# Isosteviol exposure and the Roseburia intestinalis proteome

Isosteviol is a tetracyclic diterpenoid formed from steviol, the aglycone of stevia sweeteners. Exponentially growing anaerobic Roseburia intestinalis cultures were split, and one portion was exposed to 50 µM isosteviol for four hours. It was compared with a portion from the same preculture that received DMSO vehicle.

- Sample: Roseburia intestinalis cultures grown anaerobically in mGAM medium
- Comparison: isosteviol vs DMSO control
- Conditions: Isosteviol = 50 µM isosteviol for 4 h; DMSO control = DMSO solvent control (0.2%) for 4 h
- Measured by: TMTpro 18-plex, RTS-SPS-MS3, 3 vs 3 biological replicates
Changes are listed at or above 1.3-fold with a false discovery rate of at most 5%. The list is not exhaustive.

Of 1745 proteins compared, 1 was higher and 1 lower in “Isosteviol” than in “DMSO control”.

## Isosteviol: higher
- Peptidase C-terminal archaeal/bacterial domain-containing protein (ROSINTL182_09541) | 1.3×, 3/3 agree, q=0.02

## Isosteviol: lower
- ABC transporter, ATP-binding protein (ROSINTL182_08775) | 1.5×, 3/3 agree, q=0.05

With isosteviol alone, one peptidase-domain protein rises 1.3-fold and one ABC transporter ATP-binding protein falls 1.5-fold. Both proteins shift similarly with duloxetine alone and more strongly when the two compounds are combined.